## Os06g0115100, Os06g0115100 protein, Oryza sativa

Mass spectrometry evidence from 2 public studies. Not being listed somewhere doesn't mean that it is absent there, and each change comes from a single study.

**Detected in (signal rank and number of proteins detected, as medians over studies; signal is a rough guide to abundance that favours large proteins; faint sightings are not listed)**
leaf | rank 2200 of 7700 (2 studies, 1300 to 3000)
seed | rank 3600 of 6000 (1 study)

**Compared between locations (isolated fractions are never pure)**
seed vs leaf — Oryza sativa — 1.6× lower (n=3)